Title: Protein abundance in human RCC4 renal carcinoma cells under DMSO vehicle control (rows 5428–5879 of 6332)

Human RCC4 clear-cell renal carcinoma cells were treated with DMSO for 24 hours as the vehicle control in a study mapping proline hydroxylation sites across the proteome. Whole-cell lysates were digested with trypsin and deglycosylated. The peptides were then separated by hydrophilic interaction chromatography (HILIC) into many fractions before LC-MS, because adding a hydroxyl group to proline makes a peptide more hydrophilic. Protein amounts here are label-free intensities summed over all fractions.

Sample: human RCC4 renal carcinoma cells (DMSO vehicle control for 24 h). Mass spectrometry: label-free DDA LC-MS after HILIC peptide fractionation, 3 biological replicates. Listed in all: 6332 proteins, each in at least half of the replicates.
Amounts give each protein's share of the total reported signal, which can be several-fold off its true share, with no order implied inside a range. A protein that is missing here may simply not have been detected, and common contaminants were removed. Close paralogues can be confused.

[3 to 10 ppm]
gene,accession,protein
ABCC3,O15438,ATP-binding cassette sub-family C member 3
ABI2,Q9NYB9,Abl interactor 2
ABL2,P42684,Tyrosine-protein kinase ABL2
ABTB3,A6QL63,Ankyrin repeat- and BTB/POZ domain-containing protein 3
ACTR5,Q9H9F9,Actin-related protein 5
ACYP1,P07311,Acylphosphatase-1
ADAT3,Q96EY9,Probable inactive tRNA-specific adenosine deaminase-like protein 3
ADGRE5,P48960,Adhesion G protein-coupled receptor E5
ADGRG6,Q86SQ4,Adhesion G-protein coupled receptor G6
AFAP1L1,Q8TED9,Actin filament-associated protein 1-like 1
AFG2A,Q8NB90,ATPase family gene 2 protein homolog A
AGPAT3,Q9NRZ7,1-acyl-sn-glycerol-3-phosphate acyltransferase gamma
ALG6,Q9Y672,"Dolichyl pyrophosphate Man9GlcNAc2 alpha-1,3-glucosyltransferase"
ALKBH3,Q96Q83,Alpha-ketoglutarate-dependent dioxygenase alkB homolog 3
ALKBH4,Q9NXW9,Alpha-ketoglutarate-dependent dioxygenase alkB homolog 4
AMBRA1,Q9C0C7,Activating molecule in BECN1-regulated autophagy protein 1
AMOTL2,Q9Y2J4,Angiomotin-like protein 2
ANGEL2,Q5VTE6,Protein angel homolog 2
ANKRD28,O15084,Serine/threonine-protein phosphatase 6 regulatory ankyrin repeat subunit A
ANKRD44,Q8N8A2,Serine/threonine-protein phosphatase 6 regulatory ankyrin repeat subunit B
APBA1,Q02410,Amyloid-beta A4 precursor protein-binding family A member 1
APBA2,Q99767,Amyloid-beta A4 precursor protein-binding family A member 2
APLP2,Q06481,Amyloid beta precursor like protein 2
APTX,Q7Z2E3,Aprataxin
ARHGAP27,Q6ZUM4,Rho GTPase-activating protein 27
ARID5B,Q14865,AT-rich interactive domain-containing protein 5B
ARLN,Q8WVX3,Sarcoplasmic/endoplasmic reticulum calcium ATPase regulator ARLN
ARRB1,P49407,Beta-arrestin-1
ASCC2,Q9H1I8,Activating signal cointegrator 1 complex subunit 2
ASF1B,Q9NVP2,Histone chaperone ASF1B
ATF6B,Q99941,Cyclic AMP-dependent transcription factor ATF-6 beta
ATG2B,Q96BY7,Autophagy-related protein 2 homolog B
ATP11B,Q9Y2G3,Phospholipid-transporting ATPase IF
ATP7A,Q04656,Copper-transporting ATPase 1
ATPAF1,Q5TC12,ATP synthase mitochondrial F1 complex assembly factor 1
ATXN1L,P0C7T5,Ataxin-1-like
ATXN3,P54252,Ataxin-3
ATXN7L3B,Q96GX2,Ataxin-7-like protein 3B
AUH,Q13825,"Methylglutaconyl-CoA hydratase, mitochondrial"
BAZ1A,Q9NRL2,Bromodomain adjacent to zinc finger domain protein 1A
BBX,Q8WY36,HMG box transcription factor BBX
BCL2L12,Q9HB09,Bcl-2-like protein 12
BIN3,Q9NQY0,Bridging integrator 3
BLOC1S3,Q6QNY0,Biogenesis of lysosome-related organelles complex 1 subunit 3
BLOC1S4,Q9NUP1,Biogenesis of lysosome-related organelles complex 1 subunit 4
BLTP3B,A0JNW5,Bridge-like lipid transfer protein family member 3B
BORCS5,Q969J3,BLOC-1-related complex subunit 5
BPGM,P07738,Bisphosphoglycerate mutase
BRAF,P15056,Serine/threonine-protein kinase B-raf
BRD7,Q9NPI1,Bromodomain-containing protein 7
BRD8,Q9H0E9,Bromodomain-containing protein 8
BRF1,Q92994,Transcription factor IIIB 90 kDa subunit
BTBD1,Q9H0C5,BTB/POZ domain-containing protein 1
BTN2A1,Q7KYR7,Butyrophilin subfamily 2 member A1
C1QL1,O75973,C1q-related factor
C2orf72,A6NCS6,Uncharacterized protein C2orf72
C3,P01024,Complement C3
CAAP1,Q9H8G2,Caspase activity and apoptosis inhibitor 1
CAMKK1,Q8N5S9,Calcium/calmodulin-dependent protein kinase kinase 1
CAMSAP1,Q5T5Y3,Calmodulin-regulated spectrin-associated protein 1
CAPN7,Q9Y6W3,Calpain-7
CASP2,P42575,Caspase-2
CBX4,O00257,E3 SUMO-protein ligase CBX4
CCDC102A,Q96A19,Coiled-coil domain-containing protein 102A
CCDC59,Q9P031,Thyroid transcription factor 1-associated protein 26
CCDC85C,A6NKD9,Coiled-coil domain-containing protein 85C
CCDC92,Q53HC0,Coiled-coil domain-containing protein 92
CCDC97,Q96F63,Coiled-coil domain-containing protein 97
CCM2,Q9BSQ5,Cerebral cavernous malformations 2 protein
CCNYL1,Q8N7R7,Cyclin-Y-like protein 1
CEBPB,P17676,CCAAT/enhancer-binding protein beta
CEP44,Q9C0F1,Centrosomal protein of 44 kDa
CEP97,Q8IW35,Centrosomal protein of 97 kDa
CFAP97,Q9P2B7,Cilia- and flagella-associated protein 97
CHCHD1,Q96BP2,Small ribosomal subunit protein mS37
CHKA,P35790,Choline kinase alpha
CHKB,Q9Y259,Choline/ethanolamine kinase
CHPT1,Q8WUD6,Cholinephosphotransferase 1
CIAO3,Q9H6Q4,Cytosolic iron-sulfur assembly component 3
CKAP2L,Q8IYA6,Cytoskeleton-associated protein 2-like
CLMN,Q96JQ2,Calmin
CMBL,Q96DG6,Carboxymethylenebutenolidase homolog
CNK3/IPCEF1,G9CGD6,CNK3/IPCEF1 fusion protein
CNOT11,Q9UKZ1,CCR4-NOT transcription complex subunit 11
COA1,Q9GZY4,Cytochrome c oxidase assembly factor 1 homolog
COG1,Q8WTW3,Conserved oligomeric Golgi complex subunit 1
COL5A1,P20908,Collagen alpha-1(V) chain
COMMD7,Q86VX2,COMM domain-containing protein 7
COQ3,Q9NZJ6,"Ubiquinone biosynthesis O-methyltransferase, mitochondrial"
COQ5,Q5HYK3,"2-methoxy-6-polyprenyl-1,4-benzoquinol methylase, mitochondrial"
CPA4,Q9UI42,Carboxypeptidase A4
CPQ,Q9Y646,Carboxypeptidase Q
CPSF4,O95639,Cleavage and polyadenylation specificity factor subunit 4
CROT,Q9UKG9,Peroxisomal carnitine O-octanoyltransferase
CTBS,Q01459,Di-N-acetylchitobiase
CUTC,Q9NTM9,Copper homeostasis protein cutC homolog
CYB5R4,Q7L1T6,Cytochrome b5 reductase 4
DAGLB,Q8NCG7,Diacylglycerol lipase-beta
DCAF10,Q5QP82,DDB1- and CUL4-associated factor 10
DDA1,Q9BW61,DET1- and DDB1-associated protein 1
DHTKD1,Q96HY7,2-oxoadipate dehydrogenase complex component E1
DHX40,Q8IX18,Probable ATP-dependent RNA helicase DHX40
DIP2A,Q14689,Disco-interacting protein 2 homolog A
DIS3L,Q8TF46,DIS3-like exonuclease 1
DLC1,Q96QB1,Rho GTPase-activating protein 7
DLG5,Q8TDM6,Disks large homolog 5
DLGAP5,Q15398,Disks large-associated protein 5
DOCK2,Q92608,Dedicator of cytokinesis protein 2
DOCK4,Q8N1I0,Dedicator of cytokinesis protein 4
DOCK5,Q9H7D0,Dedicator of cytokinesis protein 5
DOCK6,Q96HP0,Dedicator of cytokinesis protein 6
DSCC1,Q9BVC3,Sister chromatid cohesion protein DCC1
DSE,Q9UL01,Dermatan-sulfate epimerase
DTNBP1,Q96EV8,Dysbindin
DTX2,Q86UW9,Probable E3 ubiquitin-protein ligase DTX2
EAPP,Q56P03,E2F-associated phosphoprotein
EBAG9,O00559,Receptor-binding cancer antigen expressed on SiSo cells
EHMT2,Q96KQ7,Histone-lysine N-methyltransferase EHMT2
EIF4EBP2,Q13542,Eukaryotic translation initiation factor 4E-binding protein 2
ELF1,P32519,ETS-related transcription factor Elf-1
ELFN2,Q5R3F8,Protein phosphatase 1 regulatory subunit 29
ELP6,Q0PNE2,Elongator complex protein 6
EML3,Q32P44,Echinoderm microtubule-associated protein-like 3
EPHX2,P34913,Bifunctional epoxide hydrolase 2
EPM2AIP1,Q7L775,EPM2A-interacting protein 1
EPN2,O95208,Epsin-2
ERF,P50548,ETS domain-containing transcription factor ERF
ETV6,P41212,Transcription factor ETV6
EVI5,O60447,Ecotropic viral integration site 5 protein homolog
EXD2,Q9NVH0,Exonuclease 3'-5' domain-containing protein 2
EXOC6,Q8TAG9,Exocyst complex component 6
FAM171A1,Q5VUB5,Protein FAM171A1
FAM234A,Q9H0X4,Protein FAM234A
FAM83D,Q9H4H8,Protein FAM83D
FBXO17,Q96EF6,F-box only protein 17
FBXO21,O94952,F-box only protein 21
FBXW11,Q9UKB1,F-box/WD repeat-containing protein 11
FERMT1,Q9BQL6,Fermitin family homolog 1
FGF1,P05230,Fibroblast growth factor 1
FIBP,O43427,Acidic fibroblast growth factor intracellular-binding protein
FLCN,Q8NFG4,Folliculin
FUCA1,P04066,Tissue alpha-L-fucosidase
GALK2,Q01415,N-acetylgalactosamine kinase
GALNS,P34059,N-acetylgalactosamine-6-sulfatase
GCC1,Q96CN9,GRIP and coiled-coil domain-containing protein 1
GCFC2,P16383,Intron Large complex component GCFC2
GDE1,Q9NZC3,Glycerophosphodiester phosphodiesterase 1
GEMIN7,Q9H840,Gem-associated protein 7
GGACT,Q9BVM4,Gamma-glutamylaminecyclotransferase
GON7,Q9BXV9,EKC/KEOPS complex subunit GON7
GPATCH1,Q9BRR8,G patch domain-containing protein 1
GPSM1,Q86YR5,G-protein-signaling modulator 1
GRAMD1A,Q96CP6,Protein Aster-A
GRK2,P25098,Beta-adrenergic receptor kinase 1
GZF1,Q9H116,GDNF-inducible zinc finger protein 1
HACL1,Q9UJ83,2-hydroxyacyl-CoA lyase 1
HAUS3,Q68CZ6,HAUS augmin-like complex subunit 3
HAUS6,Q7Z4H7,HAUS augmin-like complex subunit 6
HAUS7,Q99871,HAUS augmin-like complex subunit 7
HAUS8,Q9BT25,HAUS augmin-like complex subunit 8
HAX1,O00165,HCLS1-associated protein X-1
HFE,Q30201,Hereditary hemochromatosis protein
HTRA2,O43464,"Serine protease HTRA2, mitochondrial"
IFT43,Q96FT9,Intraflagellar transport protein 43 homolog
IKBKG,Q9Y6K9,NF-kappa-B essential modulator
IL17RA,Q96F46,Interleukin-17 receptor A
ILRUN,Q9H6K1,Protein ILRUN
IMPDH1,P20839,Inosine-5'-monophosphate dehydrogenase 1
INIP,Q9NRY2,SOSS complex subunit C
INPP5F,Q9Y2H2,Phosphatidylinositide phosphatase SAC2
INSR,P06213,Insulin receptor
INTS1,Q8N201,Integrator complex subunit 1
INTS5,Q6P9B9,Integrator complex subunit 5
INTS7,Q9NVH2,Integrator complex subunit 7
IQSEC1,Q6DN90,IQ motif and SEC7 domain-containing protein 1
IQSEC2,Q5JU85,IQ motif and SEC7 domain-containing protein 2
KANK1,Q14678,KN motif and ankyrin repeat domain-containing protein 1
KANSL1,Q7Z3B3,KAT8 regulatory NSL complex subunit 1
KATNA1,O75449,Katanin p60 ATPase-containing subunit A1
KCTD3,Q9Y597,BTB/POZ domain-containing protein KCTD3
KCTD9,Q7L273,BTB/POZ domain-containing protein KCTD9
KDM4B,O94953,Lysine-specific demethylase 4B
KHDRBS3,O75525,"KH domain-containing, RNA-binding, signal transduction-associated protein 3"
KIF13A,Q9H1H9,Kinesin-like protein KIF13A
KIF13B,Q9NQT8,Kinesin-like protein KIF13B
KIF18A,Q8NI77,Kinesin-like protein KIF18A
KIF3A,Q9Y496,Kinesin-like protein KIF3A
KLHL11,Q9NVR0,Kelch-like protein 11
L2HGDH,Q9H9P8,"L-2-hydroxyglutarate dehydrogenase, mitochondrial"
LAMB3,Q13751,Laminin subunit beta-3
LONP2,Q86WA8,"Lon protease homolog 2, peroxisomal"
LRCH1,Q9Y2L9,Leucine-rich repeat and calponin homology domain-containing protein 1
LRCH4,O75427,Leucine-rich repeat and calponin homology domain-containing protein 4
LRP6,O75581,Low-density lipoprotein receptor-related protein 6
LRRC1,Q9BTT6,Leucine-rich repeat-containing protein 1
LRRC8A,Q8IWT6,Volume-regulated anion channel subunit LRRC8A
MADD,Q8WXG6,MAP kinase-activating death domain protein
MAGI1,Q96QZ7,"Membrane-associated guanylate kinase, WW and PDZ domain-containing protein 1"
MALSU1,Q96EH3,Mitochondrial assembly of ribosomal large subunit protein 1
MAN2A2,P49641,Alpha-mannosidase 2x
MANBA,O00462,Beta-mannosidase
MAP7,Q14244,Ensconsin
MAPK7,Q13164,Mitogen-activated protein kinase 7
MAPRE3,Q9UPY8,Microtubule-associated protein RP/EB family member 3
MARF1,Q9Y4F3,Meiosis regulator and mRNA stability factor 1
MASTL,Q96GX5,Serine/threonine-protein kinase greatwall
MBLAC1,A4D2B0,Metallo-beta-lactamase domain-containing protein 1
MCRIP1,C9JLW8,Mapk-regulated corepressor-interacting protein 1
MCUR1,Q96AQ8,Mitochondrial calcium uniporter regulator 1
MED14,O60244,Mediator of RNA polymerase II transcription subunit 14
MED17,Q9NVC6,Mediator of RNA polymerase II transcription subunit 17
MED22,Q15528,Mediator of RNA polymerase II transcription subunit 22
MED27,Q6P2C8,Mediator of RNA polymerase II transcription subunit 27
MED31,Q9Y3C7,Mediator of RNA polymerase II transcription subunit 31
MEN1,O00255,Menin
MFN2,O95140,Mitofusin-2
MFSD8,Q8NHS3,Major facilitator superfamily domain-containing protein 8
MIB1,Q86YT6,E3 ubiquitin-protein ligase MIB1
MICAL1,Q8TDZ2,[F-actin]-monooxygenase MICAL1
MINDY3,Q9H8M7,Ubiquitin carboxyl-terminal hydrolase MINDY-3
MINK1,Q8N4C8,Misshapen-like kinase 1
MKRN1,Q9UHC7,E3 ubiquitin-protein ligase makorin-1
MOB2,Q70IA6,MOB kinase activator 2
MOB3A,Q96BX8,MOB kinase activator 3A
MOCOS,Q96EN8,Molybdenum cofactor sulfurase
MOSPD1,Q9UJG1,Motile sperm domain-containing protein 1
MRAS,O14807,Ras-related protein M-Ras
MRC2,Q9UBG0,C-type mannose receptor 2
MRNIP,Q6NTE8,MRN complex-interacting protein
MSMO1,Q15800,Methylsterol monooxygenase 1
MSRB3,Q8IXL7,Methionine-R-sulfoxide reductase B3
MTERF3,Q96E29,"Transcription termination factor 3, mitochondrial"
MTHFSD,Q2M296,Methenyltetrahydrofolate synthase domain-containing protein
MTMR3,Q13615,"Phosphatidylinositol-3,5-bisphosphate 3-phosphatase MTMR3"
MTNAP1,Q9BSJ5,Mitochondrial nucleoid-associated protein 1
MTO1,Q9Y2Z2,"5-taurinomethyluridine-[tRNA] synthase subunit MTO1, mitochondrial"
MYD88,Q99836,Myeloid differentiation primary response protein MyD88
MYO1D,O94832,Unconventional myosin-Id
MZT2A,Q6P582,Mitotic-spindle organizing protein 2A
NAA16,Q6N069,"N-alpha-acetyltransferase 16, NatA auxiliary subunit"
NAV1,Q8NEY1,Neuron navigator 1
NAV3,Q8IVL0,Neuron navigator 3
NBEA,Q8NFP9,Neurobeachin
NCAPH2,Q6IBW4,Condensin-2 complex subunit H2
NEK1,Q96PY6,Serine/threonine-protein kinase Nek1
NF1,P21359,Neurofibromin
NFRKB,Q6P4R8,Nuclear factor related to kappa-B-binding protein
NOA1,Q8NC60,Nitric oxide-associated protein 1
NOL12,Q9UGY1,Nucleolar protein 12
NOP9,Q86U38,Nucleolar protein 9
NQO2,P16083,Ribosyldihydronicotinamide dehydrogenase [quinone]
NR2F2/NR2F1,P24468,COUP transcription factor 2
NRP2,O60462,Neuropilin-2
NSUN5,Q96P11,28S rRNA (cytosine-C(5))-methyltransferase
NT5DC3,Q86UY8,5'-nucleotidase domain-containing protein 3
NUDT18,Q6ZVK8,8-oxo-dGDP phosphatase NUDT18
NUF2,Q9BZD4,Kinetochore protein Nuf2
OCC1,Q8TAD7,Overexpressed in colon carcinoma 1 protein
OCLN,Q16625,Occludin
OGFOD3,Q6PK18,2-oxoglutarate and iron-dependent oxygenase domain-containing protein 3
OSBPL2,Q9H1P3,Oxysterol-binding protein-related protein 2
PANK2,Q9BZ23,"Pantothenate kinase 2, mitochondrial"
PANK4,Q9NVE7,4'-phosphopantetheine phosphatase
PAPLN,O95428,Papilin
PARP10,Q53GL7,Protein mono-ADP-ribosyltransferase PARP10
PARP12,Q9H0J9,Protein mono-ADP-ribosyltransferase PARP12
PARP14,Q460N5,Protein mono-ADP-ribosyltransferase PARP14
PARP9,Q8IXQ6,Protein mono-ADP-ribosyltransferase PARP9
PARS2,Q7L3T8,"Probable proline--tRNA ligase, mitochondrial"
PDCD7,Q8N8D1,Programmed cell death protein 7
PDSS2,Q86YH6,All trans-polyprenyl-diphosphate synthase PDSS2
PGM2L1,Q6PCE3,"Glucose 1,6-bisphosphate synthase"
PHAF1,Q9BSU1,Phagosome assembly factor 1
PHF2,O75151,Lysine-specific demethylase PHF2
PHF8,Q9UPP1,Histone lysine demethylase PHF8
PIGN,O95427,GPI ethanolamine phosphate transferase 1
PIP5K1C,O60331,Phosphatidylinositol 4-phosphate 5-kinase type-1 gamma
PLEKHM1,Q9Y4G2,Pleckstrin homology domain-containing family M member 1
PLPP2,O43688,Phospholipid phosphatase 2
PMF1,Q6P1K2,Polyamine-modulated factor 1
PMS2,P54278,Mismatch repair endonuclease PMS2
POGK,Q9P215,Pogo transposable element with KRAB domain
POGLUT1,Q8NBL1,Protein O-glucosyltransferase 1
POLB,P06746,DNA polymerase beta
POLG,P54098,DNA polymerase subunit gamma-1
POLR3A,O14802,DNA-directed RNA polymerase III subunit RPC1
POMGNT2,Q8NAT1,"Protein O-linked-mannose beta-1,4-N-acetylglucosaminyltransferase 2"
POU2F1,P14859,"POU domain, class 2, transcription factor 1"
PPP4R3B,Q5MIZ7,Serine/threonine-protein phosphatase 4 regulatory subunit 3B
PRDM2,Q13029,PR domain zinc finger protein 2
PRIM1,P49642,DNA primase small subunit
PRMT7,Q9NVM4,Protein arginine N-methyltransferase 7
PROS1,P07225,Vitamin K-dependent protein S
PTAR1,Q7Z6K3,Protein prenyltransferase alpha subunit repeat-containing protein 1
PTCD2,Q8WV60,"Pentatricopeptide repeat-containing protein 2, mitochondrial"
PTGR3,Q8N4Q0,Prostaglandin reductase 3
PTS,Q03393,6-pyruvoyl tetrahydrobiopterin synthase
PUM2,Q8TB72,Pumilio homolog 2
PYGO2,Q9BRQ0,Pygopus homolog 2
QSER1,Q2KHR3,Glutamine and serine-rich protein 1
RAB27B,O00194,Ras-related protein Rab-27B
RAB2B,Q8WUD1,Ras-related protein Rab-2B
RAD1,O60671,Cell cycle checkpoint protein RAD1
RAD17,O75943,Cell cycle checkpoint protein RAD17
RAD51AP1,Q96B01,RAD51-associated protein 1
RAD54L2,Q9Y4B4,Helicase ARIP4
RBMX2,Q9Y388,"RNA-binding motif protein, X-linked 2"
RCCD1,A6NED2,RCC1 domain-containing protein 1
REL,Q04864,Proto-oncogene c-Rel
RFXAP,O00287,Regulatory factor X-associated protein
RGL2,O15211,Ral guanine nucleotide dissociation stimulator-like 2
RHBDD3,Q9Y3P4,Rhomboid domain-containing protein 3
RHPN2,Q8IUC4,Rhophilin-2
RIGI,O95786,Antiviral innate immune response receptor RIG-I
RIN2,Q8WYP3,Ras and Rab interactor 2
RIOX2,Q8IUF8,Ribosomal oxygenase 2
RLF,Q13129,Zinc finger protein Rlf
RMND5A,Q9H871,E3 ubiquitin-protein transferase RMND5A
RNF135,Q8IUD6,E3 ubiquitin-protein ligase RNF135
RPP25L,Q8N5L8,Ribonuclease P protein subunit p25-like protein
RPUSD4,Q96CM3,"Pseudouridylate synthase RPUSD4, mitochondrial"
RRM2B,Q7LG56,Ribonucleoside-diphosphate reductase subunit M2 B
RSRC1,Q96IZ7,Serine/Arginine-related protein 53
RTN4R,Q9BZR6,Reticulon-4 receptor
RWDD4,Q6NW29,RWD domain-containing protein 4
SAT2,Q96F10,Thialysine N-epsilon-acetyltransferase
SBF2,Q86WG5,Myotubularin-related protein 13
SEC22A,Q96IW7,Vesicle-trafficking protein SEC22a
SERPINE2,P07093,Glia-derived nexin
SETDB1,Q15047,Histone-lysine N-methyltransferase SETDB1
SGCB,Q16585,Beta-sarcoglycan
SH3D19,Q5HYK7,SH3 domain-containing protein 19
SHANK2,Q9UPX8,SH3 and multiple ankyrin repeat domains protein 2
SIAE,Q9HAT2,Sialate O-acetylesterase
SIPA1L1,O43166,Signal-induced proliferation-associated 1-like protein 1
SIRT1,Q96EB6,NAD-dependent protein deacetylase sirtuin-1
SLC27A4,Q6P1M0,Long-chain fatty acid transport protein 4
SLC39A3,Q9BRY0,Zinc transporter ZIP3
SLCO4C1,Q6ZQN7,Solute carrier organic anion transporter family member 4C1
SLX4,Q8IY92,Structure-specific endonuclease subunit SLX4
SLX9,Q9NSI2,Ribosome biogenesis protein SLX9 homolog
SMAD5,Q99717,Mothers against decapentaplegic homolog 5
SMOX,Q9NWM0,Spermine oxidase
SMURF2,Q9HAU4,E3 ubiquitin-protein ligase SMURF2
SNF8,Q96H20,Vacuolar-sorting protein SNF8
SNUPN,O95149,Snurportin-1
SNX11,Q9Y5W9,Sorting nexin-11
SNX30,Q5VWJ9,Sorting nexin-30
SORT1,Q99523,Sortilin
SPPL2B,Q8TCT7,Signal peptide peptidase-like 2B
SQLE,Q14534,Squalene monooxygenase
SRBD1,Q8N5C6,S1 RNA-binding domain-containing protein 1
SS18,Q15532,Protein SSXT
SSU72,Q9NP77,RNA polymerase II subunit A C-terminal domain phosphatase SSU72
ST3GAL1,Q11201,"CMP-N-acetylneuraminate-beta-galactosamide-alpha-2,3-sialyltransferase 1"
STC2,O76061,Stanniocalcin-2
STK32C,Q86UX6,Serine/threonine-protein kinase 32C
STX16,O14662,Syntaxin-16
SULF2,Q8IWU5,Extracellular sulfatase Sulf-2
SUOX,P51687,"Sulfite oxidase, mitochondrial"
TAF4,O00268,Transcription initiation factor TFIID subunit 4
TAF5,Q15542,Transcription initiation factor TFIID subunit 5
TAF6,P49848,Transcription initiation factor TFIID subunit 6
TAF6L,Q9Y6J9,TAF6-like RNA polymerase II p300/CBP-associated factor-associated factor 65 kDa subunit 6L
TBC1D17,Q9HA65,TBC1 domain family member 17
TBC1D20,Q96BZ9,TBC1 domain family member 20
TBCEL,Q5QJ74,Tubulin-specific chaperone cofactor E-like protein
TCEAL1,Q15170,Transcription elongation factor A protein-like 1
TCF3,P15923,Transcription factor E2-alpha
TEAD1,P28347,Transcriptional enhancer factor TEF-1
TECPR1,Q7Z6L1,Tectonin beta-propeller repeat-containing protein 1
TENT4B,Q8NDF8,Terminal nucleotidyltransferase 4B
TEPSIN,Q96N21,AP-4 complex accessory subunit Tepsin
TGFBRAP1,Q8WUH2,Transforming growth factor-beta receptor-associated protein 1
TIMM10B,Q9Y5J6,Mitochondrial import inner membrane translocase subunit Tim10 B
TIMM17A,Q99595,Mitochondrial import inner membrane translocase subunit Tim17-A
TIMM21,Q9BVV7,Mitochondrial import inner membrane translocase subunit Tim21
TIMP1,P01033,Metalloproteinase inhibitor 1
TK2,O00142,"Thymidine kinase 2, mitochondrial"
TMED8,Q6PL24,Protein TMED8
TMEM120A,Q9BXJ8,Transmembrane protein 120A
TMEM38B,Q9NVV0,Trimeric intracellular cation channel type B
TMEM87A,Q8NBN3,Transmembrane protein 87A
TMEM97,Q5BJF2,Sigma intracellular receptor 2
TMLHE,Q9NVH6,"Trimethyllysine dioxygenase, mitochondrial"
TOP3A,Q13472,DNA topoisomerase 3-alpha
TPRKB,Q9Y3C4,EKC/KEOPS complex subunit TPRKB
TPST2,O60704,Protein-tyrosine sulfotransferase 2
TRAF2,Q12933,TNF receptor-associated factor 2
TRAF6,Q9Y4K3,TNF receptor-associated factor 6
TRIM3,O75382,Tripartite motif-containing protein 3
TRIM33,Q9UPN9,E3 ubiquitin-protein ligase TRIM33
TRIM38,O00635,E3 ubiquitin-protein ligase TRIM38
TRMU,O75648,Mitochondrial tRNA-specific 2-thiouridylase 1
TRNT1,Q96Q11,"CCA tRNA nucleotidyltransferase 1, mitochondrial"
TRPT1,Q86TN4,tRNA 2'-phosphotransferase 1
TSC2,P49815,Tuberin
TSC22D1,Q15714,TSC22 domain family protein 1
TSPAN14,Q8NG11,Tetraspanin-14
TSPAN6,O43657,Tetraspanin-6
TTC19,Q6DKK2,"Tetratricopeptide repeat protein 19, mitochondrial"
TTC38,Q5R3I4,Tetratricopeptide repeat protein 38
TTPAL,Q9BTX7,Alpha-tocopherol transfer protein-like
TUT1,Q9H6E5,Speckle targeted PIP5K1A-regulated poly(A) polymerase
TVP23C,Q96ET8,Golgi apparatus membrane protein TVP23 homolog C
TYSND1,Q2T9J0,Peroxisomal leader peptide-processing protease
UBE2T,Q9NPD8,Ubiquitin-conjugating enzyme E2 T
UBN1,Q9NPG3,Ubinuclein-1
UBR1,Q8IWV7,E3 ubiquitin-protein ligase UBR1
UBR2,Q8IWV8,E3 ubiquitin-protein ligase UBR2
UBR3,Q6ZT12,E3 ubiquitin-protein ligase UBR3
UEVLD,Q8IX04,Ubiquitin-conjugating enzyme E2 variant 3
UGGT2,Q9NYU1,UDP-glucose:glycoprotein glucosyltransferase 2
USP13,Q92995,Ubiquitin carboxyl-terminal hydrolase 13
USP16,Q9Y5T5,Ubiquitin carboxyl-terminal hydrolase 16
UTP23,Q9BRU9,rRNA-processing protein UTP23 homolog
VEZF1,Q14119,Vascular endothelial zinc finger 1
VPS35L,Q7Z3J2,VPS35 endosomal protein-sorting factor-like
VPS39,Q96JC1,Vam6/Vps39-like protein
VPS72,Q15906,Vacuolar protein sorting-associated protein 72 homolog
VRK2,Q86Y07,Serine/threonine-protein kinase VRK2
VWA8,A3KMH1,von Willebrand factor A domain-containing protein 8
WDR4,P57081,tRNA (guanine-N(7)-)-methyltransferase non-catalytic subunit WDR4
WDR45B,Q5MNZ6,WD repeat domain phosphoinositide-interacting protein 3
WDR47,O94967,WD repeat-containing protein 47
WDR89,Q96FK6,WD repeat-containing protein 89
WDSUB1,Q8N9V3,"WD repeat, SAM and U-box domain-containing protein 1"
WNT5B,Q9H1J7,Protein Wnt-5b
WWTR1,Q9GZV5,WW domain-containing transcription regulator protein 1
YEATS2,Q9ULM3,YEATS domain-containing protein 2
YPEL5,P62699,Protein yippee-like 5
ZBED1,O96006,E3 SUMO-protein ligase ZBED1
ZC3H12C,Q9C0D7,Probable ribonuclease ZC3H12C
ZDHHC18,Q9NUE0,Palmitoyltransferase ZDHHC18
ZFAND3,Q9H8U3,AN1-type zinc finger protein 3
ZFAND5,O76080,AN1-type zinc finger protein 5
ZFP64,Q9NTW7,Zinc finger protein 64
ZFYVE27,Q5T4F4,Protrudin
ZFYVE9,O95405,Zinc finger FYVE domain-containing protein 9
ZMAT2,Q96NC0,Zinc finger matrin-type protein 2
ZNF106,Q9H2Y7,Zinc finger protein 106
ZNF24,P17028,Zinc finger protein 24
ZNF292,O60281,Zinc finger protein 292
ZNF316,A6NFI3,Zinc finger protein 316
ZNF462,Q96JM2,Zinc finger protein 462
ZNF512B,Q96KM6,Zinc finger protein 512B
ZNF593,O00488,Zinc finger protein 593
ZNF609,O15014,Zinc finger protein 609
ZNG1A,Q9BRT8,Zinc-regulated GTPase metalloprotein activator 1A
ZNHIT2,Q9UHR6,Zinc finger HIT domain-containing protein 2
ZSWIM8,A7E2V4,Zinc finger SWIM domain-containing protein 8
ZWILCH,Q9H900,Protein zwilch homolog